PF3D7_1130100 (60S ribosomal protein L38) in Plasmodium falciparum

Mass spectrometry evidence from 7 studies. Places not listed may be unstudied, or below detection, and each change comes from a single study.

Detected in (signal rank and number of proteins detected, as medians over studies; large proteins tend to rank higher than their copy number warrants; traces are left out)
* gametocytes — no. 170 of 4300 (1 study)
* asexual blood stage (Plasmodium falciparum with Homo sapiens) — no. 280 of 5900 (1 study)
* cultured cells — no. 240 of 3800 (2 studies, 160 to 320)
* cultured cells (Plasmodium falciparum with Homo sapiens) — no. 300 of 2500 (1 study)
* stage V gametocytes — no. 330 of 2300 (1 study)

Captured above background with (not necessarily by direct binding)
* PF3D7_1225200-GFP pull-down vs control beads [GFP-trap pull-downs from nuclear extract of mixed-stage asexual Plasmodium falciparum 3D7 parasites]: 2.2-fold (n=4)
* GEXP15-HA-GFP IP vs parental strain IP [anti-GFP immunoprecipitates from soluble extracts of Plasmodium falciparum 3D7 late trophozoites and schizonts]: 7.8-fold (n=3)